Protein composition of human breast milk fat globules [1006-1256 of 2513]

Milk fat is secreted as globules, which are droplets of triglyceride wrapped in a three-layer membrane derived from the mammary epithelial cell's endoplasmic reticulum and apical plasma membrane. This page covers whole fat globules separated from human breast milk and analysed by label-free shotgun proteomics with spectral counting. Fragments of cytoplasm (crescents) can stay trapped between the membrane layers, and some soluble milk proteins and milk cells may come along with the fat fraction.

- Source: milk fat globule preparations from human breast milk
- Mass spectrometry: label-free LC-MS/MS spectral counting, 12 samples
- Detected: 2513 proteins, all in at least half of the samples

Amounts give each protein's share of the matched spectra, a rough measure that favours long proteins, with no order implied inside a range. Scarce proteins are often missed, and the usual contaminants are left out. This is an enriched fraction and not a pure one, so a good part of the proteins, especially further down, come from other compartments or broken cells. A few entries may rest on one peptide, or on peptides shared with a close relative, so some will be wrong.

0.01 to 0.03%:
- ABCE1, ATP-binding cassette sub-family E member 1 — annotated in: cytoplasm and mitochondrion
- ABRACL, Costars family protein ABRACL
- ACE2, Angiotensin-converting enzyme 2 — annotated in: secreted and cell membrane
- ADAM9, Disintegrin and metalloproteinase domain-containing protein 9 — annotated in: cell membrane and secreted
- AGPAT1, 1-acyl-sn-glycerol-3-phosphate acyltransferase alpha — annotated in: endoplasmic reticulum
- AGPAT4, 1-acyl-sn-glycerol-3-phosphate acyltransferase delta — annotated in: endoplasmic reticulum
- AGRN, Agrin — annotated in: secreted and extracellular space
- AHSA1, Activator of 90 kDa heat shock protein ATPase homolog 1 — annotated in: cytoplasm and cytosol
- AIDA, Axin interactor, dorsalization-associated protein
- AIMP2, Aminoacyl tRNA synthase complex-interacting multifunctional protein 2 — annotated in: cytoplasm and cytosol
- ALAD, Delta-aminolevulinic acid dehydratase — annotated in: cytoplasm and cytosol
- ALDH1L2, Mitochondrial 10-formyltetrahydrofolate dehydrogenase — annotated in: mitochondrion
- ALG2, Alpha-1,3/1,6-mannosyltransferase ALG2 — annotated in: endoplasmic reticulum
- ANO10, Anoctamin-10 — annotated in: cell membrane
- AP3B1/AP3B2, AP-3 complex subunit beta-1 — annotated in: cytoplasmic vesicle and clathrin-coated vesicle membrane
- AP3D1, AP-3 complex subunit delta-1 — annotated in: cytoplasm and Golgi
- APEH, Acylamino-acid-releasing enzyme — annotated in: cytoplasm
- APOD, Apolipoprotein D — annotated in: secreted
- ASPA, Aspartoacylase — annotated in: cytoplasm and nucleus
- ATP5F1C, ATP synthase F(1) complex subunit gamma, mitochondrial — annotated in: mitochondrion
- ATP5MF, ATP synthase F(0) complex subunit f, mitochondrial — annotated in: mitochondrion
- ATP5PO, ATP synthase peripheral stalk subunit OSCP, mitochondrial — annotated in: mitochondrion
- ATP6V0A1, V-type proton ATPase 116 kDa subunit a 1 — annotated in: cytoplasmic vesicle and clathrin-coated vesicle membrane
- ATP6V0C, V-type proton ATPase 16 kDa proteolipid subunit c — annotated in: cytoplasmic vesicle and clathrin-coated vesicle membrane
- ATP6V1C1, V-type proton ATPase subunit C 1 — annotated in: cytoplasmic vesicle and secretory vesicle
- ATP6V1D, V-type proton ATPase subunit D — annotated in: membrane and cytoplasmic vesicle
- ATP6V1H, V-type proton ATPase subunit H — annotated in: cytoplasmic vesicle and clathrin-coated vesicle membrane
- BAG6, Large proline-rich protein BAG6 — annotated in: cytoplasm and cytosol
- BCAT2, Branched-chain-amino-acid aminotransferase, mitochondrial — annotated in: mitochondrion
- BIN1, Myc box-dependent-interacting protein 1 — annotated in: nucleus and cytoplasm
- BPNT1, 3'(2'),5'-bisphosphate nucleotidase 1
- BROX, BRO1 domain-containing protein BROX — annotated in: nucleus
- BTF3L4, Transcription factor BTF3 homolog 4
- BTN3A2, Butyrophilin subfamily 3 member A2 — annotated in: cell membrane
- BZW1, Basic leucine zipper and W2 domain-containing protein 1
- BZW2, Basic leucine zipper and W2 domain-containing protein 2
- C11orf54, Ester hydrolase C11orf54 — annotated in: nucleus and cytoplasm
- CALB2, Calretinin — annotated in: synapse and cell projection
- CANT1, Soluble calcium-activated nucleotidase 1 — annotated in: endoplasmic reticulum and Golgi
- CARMIL1, F-actin-uncapping protein LRRC16A — annotated in: cytoplasm and cytoskeleton
- CASC4, Protein CASC4
- CASP6, Caspase-6 — annotated in: cytoplasm and nucleus
- CD2AP, CD2-associated protein — annotated in: cytoplasm and cytoskeleton
- CDC37, Hsp90 co-chaperone Cdc37 — annotated in: cytoplasm
- CDC42SE2, CDC42 small effector protein 2 — annotated in: cytoplasm and cytoskeleton
- CHMP3, Charged multivesicular body protein 3 — annotated in: cytoplasm and cytosol
- CHMP5, Charged multivesicular body protein 5 — annotated in: cytoplasm and cytosol
- CHMP7, Charged multivesicular body protein 7 — annotated in: cytoplasm and nucleus
- CLPTM1L, Lipid scramblase CLPTM1L — annotated in: endoplasmic reticulum
- CNN2, Calponin-2
- COLGALT1, Procollagen galactosyltransferase 1 — annotated in: endoplasmic reticulum
- COPS3, COP9 signalosome complex subunit 3 — annotated in: cytoplasm and nucleus
- COPS5, COP9 signalosome complex subunit 5 — annotated in: cytoplasm and cytosol
- COPS6, COP9 signalosome complex subunit 6 — annotated in: nucleus and cytoplasm
- COPS7A, COP9 signalosome complex subunit 7a — annotated in: cytoplasm and nucleus
- COPZ1, Coatomer subunit zeta-1 — annotated in: cytoplasm and Golgi
- CORIN, Atrial natriuretic peptide-converting enzyme — annotated in: cell membrane and secreted
- CP, Ceruloplasmin — annotated in: secreted
- CPNE1, Copine-1 — annotated in: nucleus and cytoplasm
- CPTP, Ceramide-1-phosphate transfer protein — annotated in: cytoplasm and cytosol
- CRIP2, Cysteine-rich protein 2
- CRK, Adapter molecule crk — annotated in: cytoplasm and cell membrane
- CRYL1, Lambda-crystallin homolog — annotated in: cytoplasm
- CSE1L, Exportin-2 — annotated in: cytoplasm and nucleus
- CSNK2A1, Casein kinase II subunit alpha — annotated in: nucleus
- CTDSP1, Carboxy-terminal domain RNA polymerase II polypeptide A small phosphatase 1 — annotated in: nucleus
- CTTN, Src substrate cortactin — annotated in: cytoplasm and cytoskeleton
- CYP20A1, Cytochrome P450 20A1 — annotated in: membrane
- DBNL, Drebrin-like protein — annotated in: cytoplasm and cytoskeleton
- DHCR7, 7-dehydrocholesterol reductase — annotated in: endoplasmic reticulum
- DHRS3, Short-chain dehydrogenase/reductase 3 — annotated in: membrane
- DHRS4, Dehydrogenase/reductase SDR family member 4 — annotated in: peroxisome and nucleus
- DIAPH1, Protein diaphanous homolog 1 — annotated in: cell membrane and cell projection
- DYNC1LI1, Cytoplasmic dynein 1 light intermediate chain 1 — annotated in: cytoplasm and chromosome
- DYNLL1, Dynein light chain 1, cytoplasmic — annotated in: cytoplasm and cytoskeleton
- DYNLL2, Dynein light chain 2, cytoplasmic — annotated in: cytoplasm and cytoskeleton
- EEF1E1, Eukaryotic translation elongation factor 1 epsilon-1 — annotated in: cytoplasm and cytosol
- EIF2B1, Translation initiation factor eIF2B subunit alpha — annotated in: cytoplasm and cytosol
- EIF2B2, Translation initiation factor eIF2B subunit beta — annotated in: cytoplasm and cytosol
- EIF2B5, Translation initiation factor eIF2B subunit epsilon — annotated in: cytoplasm and cytosol
- EIF3G, Eukaryotic translation initiation factor 3 subunit G — annotated in: cytoplasm and nucleus
- EML2, Echinoderm microtubule-associated protein-like 2 — annotated in: cytoplasm and cytoskeleton
- ENOPH1, Enolase-phosphatase E1 — annotated in: cytoplasm and nucleus
- ERGIC1, Endoplasmic reticulum-Golgi intermediate compartment protein 1 — annotated in: endoplasmic reticulum and Golgi
- ERLEC1, Endoplasmic reticulum lectin 1 — annotated in: endoplasmic reticulum
- ESYT1, Extended synaptotagmin-1 — annotated in: endoplasmic reticulum and cell membrane
- FSCN1, Fascin — annotated in: cytoplasm and cytosol
- GAS6, Growth arrest-specific protein 6 — annotated in: secreted
- GCA, Grancalcin — annotated in: cytoplasm and cytoplasmic granule membrane
- GCHFR, GTP cyclohydrolase 1 feedback regulatory protein — annotated in: nucleus and cytoplasm
- GCLC, Glutamate--cysteine ligase catalytic subunit
- GDI1, Rab GDP dissociation inhibitor alpha — annotated in: cytoplasm and Golgi
- GLB1, Beta-galactosidase — annotated in: lysosome and cytoplasm
- GLRX, Glutaredoxin-1 — annotated in: cytoplasm
- GLRX3, Glutaredoxin-3 — annotated in: cytoplasm and cytosol
- GLTP, Glycolipid transfer protein — annotated in: cytoplasm
- GLUL, Glutamine synthetase — annotated in: cytoplasm and cytosol
- GOLGA7, Golgin subfamily A member 7 — annotated in: Golgi
- GPHN, Gephyrin — annotated in: postsynaptic cell membrane and cell membrane
- GSTO1, Glutathione S-transferase omega-1 — annotated in: cytoplasm and cytosol
- GSTP1, Glutathione S-transferase P — annotated in: cytoplasm and mitochondrion
- GSTZ1, Maleylacetoacetate isomerase — annotated in: cytoplasm
- GYS1, Glycogen [starch] synthase, muscle
- HARS, Histidine--tRNA ligase, cytoplasmic
- HDHD2, Haloacid dehalogenase-like hydrolase domain-containing protein 2
- HMGCS1, Hydroxymethylglutaryl-CoA synthase, cytoplasmic — annotated in: cytoplasm
- HNMT, Histamine N-methyltransferase — annotated in: cytoplasm
- HSD17B10, 3-hydroxyacyl-CoA dehydrogenase type-2 — annotated in: mitochondrion
- HVCN1, Voltage-gated hydrogen channel 1 — annotated in: cell membrane and apical cell membrane
- IDI1, Isopentenyl-diphosphate Delta-isomerase 1 — annotated in: peroxisome
- IL6ST, Interleukin-6 receptor subunit beta — annotated in: cell membrane and secreted
- INPP5A, Inositol polyphosphate-5-phosphatase A — annotated in: cell membrane and cell projection
- ISOC1, Isochorismatase domain-containing protein 1
- ITPR1, Inositol 1,4,5-trisphosphate-gated calcium channel ITPR1 — annotated in: endoplasmic reticulum and cytoplasmic vesicle
- KDELR2, ER lumen protein-retaining receptor 2 — annotated in: endoplasmic reticulum and Golgi
- KIAA1324, UPF0577 protein KIAA1324
- KNG1, Kininogen-1 — annotated in: secreted and extracellular space
- KRT18, Keratin, type I cytoskeletal 18 — annotated in: nucleus and cytoplasm
- LGALS9, Galectin-9 — annotated in: cytoplasm and nucleus
- LPCAT1, Lysophosphatidylcholine acyltransferase 1 — annotated in: endoplasmic reticulum and Golgi
- LY96, Lymphocyte antigen 96 — annotated in: secreted and extracellular space
- LYNX1, Ly-6/neurotoxin-like protein 1 — annotated in: cell membrane and cell projection
- MAPK13, Mitogen-activated protein kinase 13
- MAPRE1, Microtubule-associated protein RP/EB family member 1 — annotated in: cytoplasm and cytoskeleton
- MCAM, Cell surface glycoprotein MUC18 — annotated in: membrane
- MCCC2, Methylcrotonoyl-CoA carboxylase beta chain, mitochondrial — annotated in: mitochondrion
- MEAK7, MTOR-associated protein MEAK7 — annotated in: membrane and cytoplasm
- METAP2, Methionine aminopeptidase 2 — annotated in: cytoplasm
- MGAT1, Alpha-1,3-mannosyl-glycoprotein 2-beta-N-acetylglucosaminyltransferase — annotated in: Golgi and cytoplasm
- MGRN1, E3 ubiquitin-protein ligase MGRN1 — annotated in: early endosome and cytoplasm
- MIA2, Melanoma inhibitory activity protein 2 — annotated in: endoplasmic reticulum
- MOXD1, DBH-like monooxygenase protein 1 — annotated in: endoplasmic reticulum
- MPST, 3-mercaptopyruvate sulfurtransferase — annotated in: cytoplasm and mitochondrion
- MT-CO2, Cytochrome c oxidase subunit 2 — annotated in: mitochondrion
- MVD, Diphosphomevalonate decarboxylase — annotated in: cytoplasm
- MYL6, Myosin light polypeptide 6
- MYO1E, Unconventional myosin-Ie — annotated in: cytoplasm and cytoskeleton
- NCKAP1, Nck-associated protein 1 — annotated in: cell membrane and cell projection
- NIT2, Omega-amidase NIT2 — annotated in: cytoplasm
- NRAS, GTPase NRas — annotated in: cell membrane and Golgi
- NSFL1C, NSFL1 cofactor p47 — annotated in: nucleus and Golgi
- OPLAH, 5-oxoprolinase — annotated in: cytoplasm and cytosol
- ORAI1, Calcium release-activated calcium channel protein 1
- OSBPL2, Oxysterol-binding protein-related protein 2 — annotated in: cytoplasm and cytosol
- OSBPL9, Oxysterol-binding protein-related protein 9 — annotated in: late endosome membrane and Golgi
- P0DOX2, Immunoglobulin alpha-2 heavy chain — annotated in: secreted and cell membrane
- PACS1, Phosphofurin acidic cluster sorting protein 1 — annotated in: Golgi
- PACSIN2, Protein kinase C and casein kinase substrate in neurons protein 2 — annotated in: cytoplasm and cytoskeleton
- PAFAH1B2, Platelet-activating factor acetylhydrolase IB subunit alpha2 — annotated in: cytoplasm
- PATJ, InaD-like protein — annotated in: cell junction and tight junction
- PBDC1, Protein PBDC1
- PCYT2, Ethanolamine-phosphate cytidylyltransferase
- PDLIM5, PDZ and LIM domain protein 5 — annotated in: postsynaptic density and presynapse
- PEX14, Peroxisomal membrane protein PEX14 — annotated in: peroxisome
- PGM2, Phosphopentomutase — annotated in: cytoplasm and cytosol
- PGM3, Phosphoacetylglucosamine mutase
- PHB2, Prohibitin-2 — annotated in: mitochondrion and cytoplasm
- PI4KA, Phosphatidylinositol 4-kinase alpha — annotated in: cytoplasm and cell membrane
- PIEZO1, Piezo-type mechanosensitive ion channel component 1 — annotated in: endoplasmic reticulum and cell membrane
- PLPBP, Pyridoxal phosphate homeostasis protein
- PLSCR1, Phospholipid scramblase 1 — annotated in: cell membrane and nucleus
- PLSCR4, Phospholipid scramblase 4 — annotated in: cell membrane and nucleus
- PMM2, Phosphomannomutase 2 — annotated in: cytoplasm
- PON2, Serum paraoxonase/arylesterase 2 — annotated in: membrane
- PPP1CA, Serine/threonine-protein phosphatase PP1-alpha catalytic subunit — annotated in: cytoplasm and nucleus
- PPP6C, Serine/threonine-protein phosphatase 6 catalytic subunit — annotated in: mitochondrion and cytoplasm
- PRDX3, Thioredoxin-dependent peroxide reductase, mitochondrial — annotated in: mitochondrion and cytoplasm
- PREB, Prolactin regulatory element-binding protein
- PREP, Prolyl endopeptidase — annotated in: cytoplasm
- PRKACB, cAMP-dependent protein kinase catalytic subunit beta — annotated in: cytoplasm and cell membrane
- PRKAR2B, cAMP-dependent protein kinase type II-beta regulatory subunit — annotated in: cytoplasm and cell membrane
- PROS1, Vitamin K-dependent protein S — annotated in: secreted
- PRPSAP1, Phosphoribosyl pyrophosphate synthase-associated protein 1
- PRRC1, Protein PRRC1 — annotated in: Golgi and cytoplasm
- PRXL2A, Peroxiredoxin-like 2A — annotated in: cytoplasm and secreted
- PSEN1, Presenilin-1 — annotated in: endoplasmic reticulum and Golgi
- PSMB7, Proteasome subunit beta type-7 — annotated in: cytoplasm and nucleus
- PTP4A2, Protein tyrosine phosphatase type IVA 2 — annotated in: cell membrane and early endosome
- PTRH2, Peptidyl-tRNA hydrolase 2, mitochondrial — annotated in: mitochondrion
- RAB23, Ras-related protein Rab-23 — annotated in: cell membrane and cytoplasm
- RAB24, Ras-related protein Rab-24 — annotated in: cytoplasm and cytosol
- RAB27A, Ras-related protein Rab-27A — annotated in: membrane and melanosome
- RAB29, Ras-related protein Rab-7L1 — annotated in: cell membrane and cytoplasm
- RAB2B, Ras-related protein Rab-2B — annotated in: cell membrane and endoplasmic reticulum
- RAP2C, Ras-related protein Rap-2c — annotated in: cytoplasm and recycling endosome membrane
- RBBP9, Serine hydrolase RBBP9
- RDH14, Retinol dehydrogenase 14
- RER1, Protein RER1 — annotated in: Golgi
- RHOC, Rho-related GTP-binding protein RhoC — annotated in: cell membrane and cleavage furrow
- RPL11, Large ribosomal subunit protein uL5 — annotated in: nucleus and nucleolus
- RPL13A, Large ribosomal subunit protein uL13 — annotated in: cytoplasm
- RPL18, Large ribosomal subunit protein eL18 — annotated in: cytoplasm and cytosol
- RPL19, Large ribosomal subunit protein eL19 — annotated in: cytoplasm
- RPL26, Large ribosomal subunit protein uL24 — annotated in: cytoplasm
- RPS25, Small ribosomal subunit protein eS25 — annotated in: cytoplasm
- RUVBL2, RuvB-like 2 — annotated in: nucleus and nucleoplasm
- S100A8, Protein S100-A8 — annotated in: secreted and cytoplasm
- SAA4, Serum amyloid A-4 protein — annotated in: secreted
- SBDS, Ribosome maturation protein SBDS — annotated in: cytoplasm and nucleus
- SCARB2, Lysosome membrane protein 2 — annotated in: lysosome
- SCPEP1, Retinoid-inducible serine carboxypeptidase — annotated in: secreted
- SEC13, Protein SEC13 homolog — annotated in: cytoplasmic vesicle and copii-coated vesicle membrane
- SEC24D, Protein transport protein Sec24D — annotated in: cytoplasmic vesicle and copii-coated vesicle membrane
- SFRP1, Secreted frizzled-related protein 1 — annotated in: secreted
- SGPL1, Sphingosine-1-phosphate lyase 1 — annotated in: endoplasmic reticulum
- SH3GLB1, Endophilin-B1 — annotated in: cytoplasm and Golgi
- SH3GLB2, Endophilin-B2 — annotated in: cytoplasm
- SHPK, Sedoheptulokinase — annotated in: cytoplasm
- SHTN1, Shootin-1 — annotated in: perikaryon and cell projection
- SIGMAR1, Sigma non-opioid intracellular receptor 1 — annotated in: nucleus and cytoplasmic vesicle
- SIL1, Nucleotide exchange factor SIL1 — annotated in: endoplasmic reticulum
- SIRT2, NAD-dependent protein deacetylase sirtuin-2 — annotated in: nucleus and cytoplasm
- SLC11A2, Natural resistance-associated macrophage protein 2 — annotated in: early endosome membrane and apical cell membrane
- SLC1A1, Excitatory amino acid transporter 3 — annotated in: cell membrane and apical cell membrane
- SLC25A3, Phosphate carrier protein, mitochondrial
- SLC2A9, Solute carrier family 2, facilitated glucose transporter member 9 — annotated in: cell membrane and basolateral cell membrane
- SMS, Spermine synthase
- SPCS1, Signal peptidase complex subunit 1 — annotated in: endoplasmic reticulum
- SPTAN1, Spectrin alpha chain, non-erythrocytic 1 — annotated in: cytoplasm and cytoskeleton
- SQLE, Squalene monooxygenase — annotated in: microsome membrane and endoplasmic reticulum
- SQSTM1, Sequestosome-1 — annotated in: cytoplasmic vesicle and autophagosome
- SSR3, Translocon-associated protein subunit gamma — annotated in: endoplasmic reticulum
- STAU1, Double-stranded RNA-binding protein Staufen homolog 1 — annotated in: cytoplasm and rough endoplasmic reticulum
- SUCLG1, Succinate--CoA ligase [ADP/GDP-forming] subunit alpha, mitochondrial — annotated in: mitochondrion
- SUGT1, Protein SGT1 homolog — annotated in: cytoplasm and nucleus
- SWAP70, Switch-associated protein 70 — annotated in: cytoplasm and cell membrane
- TBC1D4, TBC1 domain family member 4 — annotated in: cytoplasm
- TFG, Protein TFG — annotated in: endoplasmic reticulum
- TLR4, Toll-like receptor 4 — annotated in: cell membrane and early endosome
- TMED3, Transmembrane emp24 domain-containing protein 3 — annotated in: endoplasmic reticulum and Golgi
- TMED5, Transmembrane emp24 domain-containing protein 5 — annotated in: endoplasmic reticulum and Golgi
- TMEM125, Transmembrane protein 125 — annotated in: membrane
- TMEM171, Transmembrane protein 171 — annotated in: membrane
- TNFAIP8L2, Tumor necrosis factor alpha-induced protein 8-like protein 2 — annotated in: cytoplasm and nucleus
- TPM1, Tropomyosin alpha-1 chain — annotated in: cytoplasm and cytoskeleton
- TPM3, Tropomyosin alpha-3 chain — annotated in: cytoplasm and cytoskeleton
- TPRG1L, Tumor protein p63-regulated gene 1-like protein — annotated in: cytoplasmic vesicle and secretory vesicle
- TRIM16, Tripartite motif-containing protein 16 — annotated in: cytoplasm
- TSG101, Tumor susceptibility gene 101 protein — annotated in: cytoplasm and early endosome membrane
- TUBB4A, Tubulin beta-4A chain — annotated in: cytoplasm and cytoskeleton
- TXNDC12, Thioredoxin domain-containing protein 12 — annotated in: endoplasmic reticulum
- UBE2G2, Ubiquitin-conjugating enzyme E2 G2 — annotated in: endoplasmic reticulum and lipid droplet
- UBXN4, UBX domain-containing protein 4 — annotated in: endoplasmic reticulum and nucleus
- UQCRC1, Cytochrome b-c1 complex subunit 1, mitochondrial — annotated in: mitochondrion
- VPS4B, Vacuolar protein sorting-associated protein 4B — annotated in: late endosome membrane
- VTA1, Vacuolar protein sorting-associated protein VTA1 homolog — annotated in: cytoplasm and endosome membrane
- VTCN1, V-set domain-containing T-cell activation inhibitor 1 — annotated in: cell membrane
- VWA1, von Willebrand factor A domain-containing protein 1 — annotated in: secreted and extracellular space
- XPNPEP1, Xaa-Pro aminopeptidase 1 — annotated in: cytoplasm and cytosol
- YBX3, Y-box-binding protein 3 — annotated in: cytoplasm and nucleus
- ZC3HAV1, Zinc finger CCCH-type antiviral protein 1 — annotated in: cytoplasm and nucleus